## Guanine nucleotide-binding protein subunit alpha-15 (Gna15), Mus musculus

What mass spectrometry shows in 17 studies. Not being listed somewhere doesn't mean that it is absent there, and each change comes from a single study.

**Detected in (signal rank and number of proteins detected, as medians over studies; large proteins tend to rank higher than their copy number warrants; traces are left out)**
• spinal cord macrophages [no. 3400 of 8400 (1 study)]
• peritoneal macrophages [no. 3600 of 6800 (1 study)]
• microglia [no. 3600 of 6300 (7 studies, 2000 to 5000)]
• paw skin [no. 3900 of 6900 (2 studies, 3100 to 4700)]
• cultured microglia [no. 4800 of 7000 (1 study)]
• bone marrow-derived macrophages [no. 5200 of 7800 (1 study)]

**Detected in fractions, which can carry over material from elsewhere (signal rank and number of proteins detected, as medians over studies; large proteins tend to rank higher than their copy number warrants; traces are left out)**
• E0771 LM2 cells, plasma membrane [no. 920 of 3300 (1 study)]
• bone marrow, membranes [no. 2000 of 8500 (1 study)]

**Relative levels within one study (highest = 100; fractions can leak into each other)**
• microglia 100, cultured microglia 37, BV-2 cells 9

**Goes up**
• CD19+ B cells sorted from lymph nodes of adult C57BL/6 mice | LPS and IL-4 (24 h) vs naive | 5.3x (n=3)
• cultured primary mouse mast cells | IgE and IL-4 vs untreated | 1.8x (n=4)
• cultured primary mouse mast cells | IL-4 and IL-33 vs untreated | 3.4x (n=4)
• cultured primary mouse mast cells | IgE, IL-4 and IL-33 vs untreated | 3.1x (n=4)
• back skin of adult mice | imiquimod with vehicle gel vs vehicle gel only | 1.6x (n=6)

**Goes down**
• splenic follicular B cells from mice, sorted and activated in culture with anti-IgM and IL-4 for 24 h | Myc knockout vs control | 1.6x (n=3)
• cytoplasmic fraction of bone marrow cells from INR leukemic mice co-cultured with bone marrow endothelial cells | Compound 27 Elovl1 inhibitor (5 days) vs vehicle | 1.7x (n=3)
• membrane fraction of bone marrow cells from INR leukemic mice co-cultured with bone marrow endothelial cells | Compound 27 Elovl1 inhibitor (7 days) vs vehicle | 1.9x (n=3)
• immortalized adult-derived mouse microglial (IMG) cells | LPS (24 h) vs untreated, in wild type cells | 2.5x (n=3)
• CD11b-positive microglia isolated from cerebrum of mice | APP NL-G-F knock-in vs wild type, 6 months old | 1.7x (n=3)
• CD11b-positive microglia isolated from cerebrum of mice | APP NL-G-F knock-in vs wild type, 12 months old | 2.4x (n=3)
• back skin of adult mice | zileuton vs vehicle gel, both with imiquimod | 1.6x (n=6)
• splenic B cells from adult C57BL/6J mice | cholesterol-free vs normal medium, both LPS + IL-4 | 2.5x (n=4)